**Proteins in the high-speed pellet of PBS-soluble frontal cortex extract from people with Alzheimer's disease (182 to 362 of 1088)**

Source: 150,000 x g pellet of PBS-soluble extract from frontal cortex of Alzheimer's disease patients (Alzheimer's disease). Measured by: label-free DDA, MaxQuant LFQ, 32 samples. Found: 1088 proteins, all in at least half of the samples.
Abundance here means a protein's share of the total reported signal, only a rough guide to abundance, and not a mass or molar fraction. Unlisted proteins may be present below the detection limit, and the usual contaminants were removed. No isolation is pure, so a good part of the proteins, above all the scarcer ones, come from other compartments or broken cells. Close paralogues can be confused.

14-3-3 protein eta (YWHAH) [Q04917]: 0.089%; Thioredoxin (TXN) [P10599]: 0.088%, known location: nucleus and cytoplasm; Ubiquitin-like modifier-activating enzyme 1 (UBA1) [P22314]: 0.088%, known location: cytoplasm and mitochondrion; 4-trimethylaminobutyraldehyde dehydrogenase (ALDH9A1) [P49189]: 0.087%, known location: cytoplasm and cytosol; Cathepsin D (CTSD) [P07339]: 0.085%, known location: lysosome and melanosome; Tubulin beta chain (TUBB) [P07437]: 0.085%, known location: cytoplasm and cytoskeleton; Neurofilament medium polypeptide (NEFM) [P07197]: 0.084%, known location: cytoplasm and cytoskeleton; Cytochrome c (CYCS) [P99999]: 0.083%, known location: mitochondrion; Beta-soluble NSF attachment protein (NAPB) [Q9H115]: 0.082%, known location: membrane; Carbonyl reductase [NADPH] 1 (CBR1) [P16152]: 0.081%, known location: cytoplasm; Tenascin-R (TNR) [Q92752]: 0.081%, known location: secreted and extracellular space; Protein S100-A1 (S100A1) [P23297]: 0.081%, known location: cytoplasm and sarcoplasmic reticulum.
Tubulin beta-8 chain (TUBB8) [Q3ZCM7]: 0.08%, known location: cytoplasm and cytoskeleton; Dihydropyrimidinase-related protein 4 (DPYSL4) [O14531]: 0.08%, known location: cytoplasm; Complement C3 (C3) [P01024]: 0.079%, known location: secreted and cell surface; Plasma membrane calcium-transporting ATPase 2 (ATP2B2) [Q01814]: 0.079%, known location: cell membrane and synapse; Alpha-actinin-1 (ACTN1) [P12814]: 0.078%, known location: cytoplasm and cytoskeleton; Clathrin coat assembly protein AP180 (SNAP91) [O60641]: 0.078%, known location: cell membrane and membrane; Vesicle-fusing ATPase (NSF) [P46459]: 0.077%, known location: cytoplasm; Immunoglobulin heavy constant alpha 1 (IGHA1) [P01876]: 0.076%, known location: secreted and cell membrane; Reticulon-3 (RTN3) [O95197]: 0.076%, known location: endoplasmic reticulum and Golgi; Visinin-like protein 1 (VSNL1) [P62760]: 0.075%; Isocitrate dehydrogenase [NADP], mitochondrial (IDH2) [P48735]: 0.075%, known location: mitochondrion; Alcohol dehydrogenase class-3 (ADH5) [P11766]: 0.074%, known location: cytoplasm.
UTP--glucose-1-phosphate uridylyltransferase (UGP2) [Q16851]: 0.074%, known location: cytoplasm; Syntaxin-1A (STX1A) [Q16623]: 0.073%, known location: cytoplasmic vesicle and secretory vesicle; Plasma membrane calcium-transporting ATPase 4 (ATP2B4) [P23634]: 0.073%, known location: cell membrane and cell projection; Myosin-9 (MYH9) [P35579]: 0.073%, known location: cytoplasm and cytoskeleton; Epoxide hydrolase 1 (EPHX1) [P07099]: 0.073%, known location: microsome membrane and endoplasmic reticulum; Citrate synthase, mitochondrial (CS) [O75390]: 0.072%, known location: mitochondrion; Methanethiol oxidase (SELENBP1) [Q13228]: 0.071%, known location: nucleus and cytoplasm; Tyrosine-protein phosphatase non-receptor type substrate 1 (SIRPA) [P78324]: 0.071%, known location: membrane; Protein NDRG2 (NDRG2) [Q9UN36]: 0.07%, known location: cytoplasm and perinuclear region; Thy-1 membrane glycoprotein (THY1) [P04216]: 0.069%, known location: cell membrane; Neurofascin (NFASC) [O94856]: 0.069%, known location: cell membrane and cell junction; Cytosolic 10-formyltetrahydrofolate dehydrogenase (ALDH1L1) [O75891]: 0.068%, known location: cytoplasm and cytosol.
D-3-phosphoglycerate dehydrogenase (PHGDH) [O43175]: 0.068%; Synaptosomal-associated protein 25 (SNAP25) [P60880]: 0.067%, known location: cytoplasm and perinuclear region; Glycogen phosphorylase, muscle form (PYGM) [P11217]: 0.067%; Immunoglobulin lambda-like polypeptide 5 (IGLL5/IGLC1) [B9A064]: 0.067%, known location: secreted; Endophilin-A1 (SH3GL2) [Q99962]: 0.066%, known location: cytoplasm and membrane; Cytosolic non-specific dipeptidase (CNDP2) [Q96KP4]: 0.066%, known location: cytoplasm; Proteasome subunit alpha type-6 (PSMA6) [P60900]: 0.065%, known location: cytoplasm and nucleus; Glutathione S-transferase LANCL1 (LANCL1) [O43813]: 0.064%, known location: cytoplasm and cell membrane; Profilin-1 (PFN1) [P07737]: 0.064%, known location: cytoplasm and cytoskeleton; ADP-ribosylation factor 3 (ARF3/ARF1) [P61204]: 0.063%, known location: Golgi and cytoplasm; Reticulon-4 (RTN4) [Q9NQC3]: 0.063%, known location: endoplasmic reticulum and cell membrane; Delta-1-pyrroline-5-carboxylate dehydrogenase, mitochondrial (ALDH4A1) [P30038]: 0.063%, known location: mitochondrion.
Proteasome subunit alpha type-5 (PSMA5) [P28066]: 0.062%, known location: cytoplasm and nucleus; Fibrinogen beta chain (FGB) [P02675]: 0.062%, known location: secreted; WD repeat-containing protein 1 (WDR1) [O75083]: 0.06%, known location: cytoplasm and cytoskeleton; Aldo-keto reductase family 1 member B1 (AKR1B1) [P15121]: 0.06%, known location: cytoplasm; Ankyrin-2 (ANK2) [Q01484]: 0.06%, known location: cytoplasm and cytoskeleton; Adenylate kinase isoenzyme 1 (AK1) [P00568]: 0.06%, known location: cytoplasm; Ras-related C3 botulinum toxin substrate 1 (RAC1/RAC2/RAC3) [P63000]: 0.06%, known location: cell membrane and melanosome; Stress-induced-phosphoprotein 1 (STIP1) [P31948]: 0.058%, known location: cytoplasm and nucleus; Clusterin (CLU) [P10909]: 0.058%, known location: secreted and cytoplasm; Pyruvate dehydrogenase E1 component subunit beta, mitochondrial (PDHB) [P11177]: 0.058%, known location: mitochondrion; Oxidation resistance protein 1 (OXR1) [Q8N573]: 0.057%, known location: mitochondrion; Synaptojanin-1 (SYNJ1) [O43426]: 0.057%, known location: cytoplasm and perinuclear region.
Thioredoxin-dependent peroxide reductase, mitochondrial (PRDX3) [P30048]: 0.056%, known location: mitochondrion and cytoplasm; Immunoglobulin heavy constant mu (IGHM) [P01871]: 0.055%, known location: secreted and cell membrane; Phosphoserine aminotransferase (PSAT1) [Q9Y617]: 0.055%; Ras-related protein Rab-3A (RAB3A) [P20336]: 0.055%, known location: cytoplasm and cytosol; Neuronal-specific septin-3 (SEPTIN3) [Q9UH03]: 0.055%, known location: cytoplasm and cytoskeleton; V-type proton ATPase subunit H (ATP6V1H) [Q9UI12]: 0.054%, known location: cytoplasmic vesicle and clathrin-coated vesicle membrane; Hypoxanthine-guanine phosphoribosyltransferase (HPRT1) [P00492]: 0.053%, known location: cytoplasm; Proteasome subunit alpha type-7 (PSMA7) [O14818]: 0.053%, known location: cytoplasm and nucleus; Macrophage migration inhibitory factor (MIF) [P14174]: 0.053%, known location: secreted and cytoplasm; Endoplasmic reticulum chaperone BiP (HSPA5) [P11021]: 0.053%, known location: endoplasmic reticulum and melanosome; S-phase kinase-associated protein 1 (SKP1) [P63208]: 0.052%; Adenylyl cyclase-associated protein 1 (CAP1) [Q01518]: 0.052%, known location: cell membrane.
ADP/ATP translocase 3 (SLC25A6) [P12236]: 0.052%, known location: mitochondrion and membrane; 3-ketoacyl-CoA thiolase, mitochondrial (ACAA2) [P42765]: 0.052%, known location: mitochondrion; Neuroplastin (NPTN) [Q9Y639]: 0.051%, known location: cell membrane and postsynaptic density; F-box only protein 2 (FBXO2) [Q9UK22]: 0.051%, known location: cytoplasm and microsome membrane; Ubiquitin-conjugating enzyme E2 variant 2 (UBE2V2) [Q15819]: 0.051%; Cytosolic acyl coenzyme A thioester hydrolase (ACOT7) [O00154]: 0.049%, known location: cytoplasm and cytosol; Alpha-adducin (ADD1) [P35611]: 0.049%, known location: cytoplasm and cytoskeleton; Tubulin polymerization-promoting protein family member 3 (TPPP3) [Q9BW30]: 0.049%, known location: cytoplasm and cytoskeleton; Receptor-type tyrosine-protein phosphatase zeta (PTPRZ1) [P23471]: 0.049%, known location: cell membrane and secreted; Beta-adducin (ADD2) [P35612]: 0.048%, known location: cytoplasm and cytoskeleton; Ferritin heavy chain (FTH1) [P02794]: 0.048%, known location: cytoplasm and lysosome; Glutathione S-transferase Mu 3 (GSTM3) [P21266]: 0.047%, known location: cytoplasm.
Brevican core protein (BCAN) [Q96GW7]: 0.047%, known location: secreted and extracellular space; Proteasome subunit alpha type-3 (PSMA3) [P25788]: 0.047%, known location: cytoplasm and nucleus; Fibrinogen alpha chain (FGA) [P02671]: 0.046%, known location: secreted; Tropomyosin alpha-1 chain (TPM1) [P09493]: 0.046%, known location: cytoplasm and cytoskeleton; Transgelin (TAGLN) [Q01995]: 0.046%, known location: cytoplasm; Apolipoprotein D (APOD) [P05090]: 0.046%, known location: secreted; Elongation factor 1-alpha 1 (EEF1A1/EEF1A1P5) [P68104]: 0.046%, known location: cytoplasm and nucleus; Myc box-dependent-interacting protein 1 (BIN1) [O00499]: 0.045%, known location: nucleus and cytoplasm; Guanine nucleotide-binding protein G(I)/G(S)/G(T) subunit beta-2 (GNB2) [P62879]: 0.045%, known location: cytoplasm and perinuclear region; Creatine kinase U-type, mitochondrial (CKMT1A) [P12532]: 0.045%, known location: mitochondrion; Septin-9 (SEPTIN9) [Q9UHD8]: 0.045%, known location: cytoplasm and cytoskeleton; Peroxiredoxin-5, mitochondrial (PRDX5) [P30044]: 0.045%, known location: mitochondrion and cytoplasm.
Acetyl-CoA acetyltransferase, mitochondrial (ACAT1) [P24752]: 0.045%, known location: mitochondrion; Cystatin-B (CSTB) [P04080]: 0.044%, known location: cytoplasm and nucleus; Ras-related protein Rab-1A (RAB1A) [P62820]: 0.043%, known location: Golgi and endoplasmic reticulum; Filamin-A (FLNA) [P21333]: 0.043%, known location: cytoplasm and cell cortex; Apolipoprotein A-I (APOA1) [P02647]: 0.043%, known location: secreted; Rho GDP-dissociation inhibitor 1 (ARHGDIA) [P52565]: 0.042%, known location: cytoplasm; Stress-70 protein, mitochondrial (HSPA9) [P38646]: 0.042%, known location: mitochondrion and nucleus; Peptidyl-prolyl cis-trans isomerase FKBP1A (FKBP1A) [P62942]: 0.042%, known location: cytoplasm and cytosol; V-type proton ATPase subunit G 2 (ATP6V1G2) [O95670]: 0.042%, known location: melanosome and cytoplasmic vesicle; Heterogeneous nuclear ribonucleoprotein K (HNRNPK) [P61978]: 0.041%, known location: cytoplasm and nucleus; Neuroblast differentiation-associated protein AHNAK (AHNAK) [Q09666]: 0.041%, known location: nucleus; S-formylglutathione hydrolase (ESD) [P10768]: 0.041%, known location: cytoplasm and cytoplasmic vesicle.
Apolipoprotein E (APOE) [P02649]: 0.041%, known location: secreted and extracellular space; Ras-related protein Rab-6B (RAB6B) [Q9NRW1]: 0.041%, known location: Golgi and endoplasmic reticulum; Rab GDP dissociation inhibitor beta (GDI2) [P50395]: 0.041%, known location: cytoplasm and membrane; Actin-related protein 2 (ACTR2) [P61160]: 0.041%, known location: cytoplasm and cytoskeleton; Neurofilament light polypeptide (NEFL) [P07196]: 0.041%, known location: cell projection and axon; Fatty acid-binding protein 5 (FABP5) [Q01469]: 0.04%, known location: cytoplasm and nucleus; Proline-rich transmembrane protein 2 (PRRT2) [Q7Z6L0]: 0.04%, known location: cell membrane and presynaptic cell membrane; Fatty acid-binding protein, heart (FABP3) [P05413]: 0.04%, known location: cytoplasm; Destrin (DSTN) [P60981]: 0.04%; Calnexin (CANX) [P27824]: 0.04%, known location: endoplasmic reticulum and mitochondrion; Hydroxyacylglutathione hydrolase, mitochondrial (HAGH) [Q16775]: 0.039%, known location: mitochondrion and cytoplasm; Phosphoglucomutase-1 (PGM1) [P36871]: 0.039%, known location: cytoplasm.
Tropomyosin alpha-4 chain (TPM4) [P67936]: 0.039%, known location: cytoplasm and cytoskeleton; Transaldolase (TALDO1) [P37837]: 0.039%, known location: nucleus and cytoplasm; Transcriptional activator protein Pur-alpha (PURA) [Q00577]: 0.039%, known location: nucleus; Ras-related protein Rab-7a (RAB7A) [P51149]: 0.039%, known location: cytoplasmic vesicle and phagosome membrane; V-type proton ATPase subunit d 1 (ATP6V0D1) [P61421]: 0.039%, known location: membrane and lysosome; Protein-arginine deiminase type-2 (PADI2) [Q9Y2J8]: 0.038%, known location: cytoplasm; V-type proton ATPase subunit E 1 (ATP6V1E1) [P36543]: 0.038%, known location: apical cell membrane and cytoplasmic vesicle; Neuronal cell adhesion molecule (NRCAM) [Q92823]: 0.038%, known location: cell membrane and cell projection; Delta-aminolevulinic acid dehydratase (ALAD) [P13716]: 0.038%, known location: cytoplasm and cytosol; Alpha-1-acid glycoprotein 1 (ORM1) [P02763]: 0.038%, known location: secreted; Isocitrate dehydrogenase [NAD] subunit alpha, mitochondrial (IDH3A) [P50213]: 0.038%, known location: mitochondrion; Lambda-crystallin homolog (CRYL1) [Q9Y2S2]: 0.038%, known location: cytoplasm.
Four and a half LIM domains protein 1 (FHL1) [Q13642]: 0.038%, known location: cytoplasm and nucleus; Synaptogyrin-3 (SYNGR3) [O43761]: 0.038%, known location: cytoplasmic vesicle and secretory vesicle; Vacuolar protein sorting-associated protein 35 (VPS35) [Q96QK1]: 0.037%, known location: cytoplasm and membrane; 1-phosphatidylinositol 4,5-bisphosphate phosphodiesterase beta-1 (PLCB1) [Q9NQ66]: 0.037%, known location: nucleus and cytoplasm; 6-phosphogluconate dehydrogenase, decarboxylating (PGD) [P52209]: 0.037%, known location: cytoplasm; ATP-dependent 6-phosphofructokinase, platelet type (PFKP) [Q01813]: 0.037%, known location: cytoplasm; Ubiquitin-conjugating enzyme E2 N (UBE2N/UBE2NL) [P61088]: 0.037%, known location: nucleus and cytoplasm; Annexin A2 (ANXA2/ANXA2P2) [P07355]: 0.036%, known location: secreted and extracellular space; Adenosylhomocysteinase (AHCY) [P23526]: 0.036%, known location: cytoplasm and melanosome; Hsc70-interacting protein (ST13/ST13P5/ST13P4) [P50502]: 0.036%, known location: cytoplasm; Sodium/potassium-transporting ATPase subunit beta-2 (ATP1B2) [P14415]: 0.036%, known location: cell membrane; Guanine nucleotide-binding protein G(i) subunit alpha-2 (GNAI2) [P04899]: 0.036%, known location: cytoplasm and cytoskeleton.
Amino acid transporter heavy chain SLC3A2 (SLC3A2) [P08195]: 0.035%, known location: apical cell membrane and cell membrane; CD9 antigen (CD9) [P21926]: 0.035%, known location: cell membrane and membrane; Catalase (CAT) [P04040]: 0.035%, known location: peroxisome; Heat shock-related 70 kDa protein 2 (HSPA2) [P54652]: 0.035%, known location: cytoplasm and cytoskeleton; Heat shock protein beta-1 (HSPB1) [P04792]: 0.035%, known location: cytoplasm and nucleus; Immunoglobulin heavy constant gamma 2 (IGHG2) [P01859]: 0.035%, known location: secreted and cell membrane; Cysteine-rich protein 2 (CRIP2) [P52943]: 0.035%; Proteasome subunit alpha type-1 (PSMA1) [P25786]: 0.035%, known location: cytoplasm and nucleus; Nucleolin (NCL) [P19338]: 0.034%, known location: nucleus and nucleolus; Lactoylglutathione lyase (GLO1) [Q04760]: 0.034%; Heat shock 70 kDa protein 12A (HSPA12A) [O43301]: 0.034%, known location: cytoplasm and nucleus; Elongation factor 1-gamma (EEF1G) [P26641]: 0.034%.
10 kDa heat shock protein, mitochondrial (HSPE1) [P61604]: 0.034%, known location: mitochondrion; Superoxide dismutase [Mn], mitochondrial (SOD2) [P04179]: 0.033%, known location: mitochondrion; Profilin-2 (PFN2) [P35080]: 0.033%, known location: cytoplasm and cytoskeleton; Non-selective voltage-gated ion channel VDAC1 (VDAC1) [P21796]: 0.033%, known location: mitochondrion and cell membrane; Septin-6 (SEPTIN6) [Q14141]: 0.033%, known location: cytoplasm and cytoskeleton; Amine oxidase [flavin-containing] B (MAOB) [P27338]: 0.033%, known location: mitochondrion; Proteasome subunit alpha type-4 (PSMA4) [P25789]: 0.032%, known location: cytoplasm and nucleus; Synaptogyrin-1 (SYNGR1) [O43759]: 0.032%, known location: cytoplasmic vesicle and secretory vesicle; Synaptic vesicle glycoprotein 2A (SV2A) [Q7L0J3]: 0.032%, known location: presynapse and cytoplasmic vesicle; Paralemmin-1 (PALM) [O75781]: 0.032%, known location: cell membrane and cell projection; Haloacid dehalogenase-like hydrolase domain-containing protein 2 (HDHD2) [Q9H0R4]: 0.031%; Succinyl-CoA:3-ketoacid coenzyme A transferase 1, mitochondrial (OXCT1) [P55809]: 0.031%, known location: mitochondrion.
Ras-related protein Rab-11B (RAB11B/RAB11A) [Q15907]: 0.031%, known location: recycling endosome membrane and cytoplasmic vesicle; Moesin (MSN) [P26038]: 0.031%, known location: cell membrane and cytoplasm; Myosin light polypeptide 6 (MYL6) [P60660]: 0.03%; ATP-dependent (S)-NAD(P)H-hydrate dehydratase (NAXD) [Q8IW45]: 0.03%, known location: mitochondrion; T-complex protein 1 subunit epsilon (CCT5) [P48643]: 0.03%, known location: cytoplasm and cytoskeleton; Prostaglandin-H2 D-isomerase (PTGDS) [P41222]: 0.03%, known location: rough endoplasmic reticulum and nucleus; Coronin-1A (CORO1A) [P31146]: 0.03%, known location: cytoplasm and cytoskeleton; ATP-dependent 6-phosphofructokinase, liver type (PFKL) [P17858]: 0.03%, known location: cytoplasm; Serine/threonine-protein phosphatase 2A catalytic subunit beta isoform (PPP2CB) [P62714]: 0.03%, known location: cytoplasm and nucleus; Calcium-dependent secretion activator 1 (CADPS) [Q9ULU8]: 0.03%, known location: synapse and cytoplasmic vesicle; T-complex protein 1 subunit zeta (CCT6A) [P40227]: 0.03%, known location: cytoplasm; Protein disulfide-isomerase A3 (PDIA3) [P30101]: 0.029%, known location: endoplasmic reticulum and melanosome.
Ethanolamine-phosphate cytidylyltransferase (PCYT2) [Q99447]: 0.029%.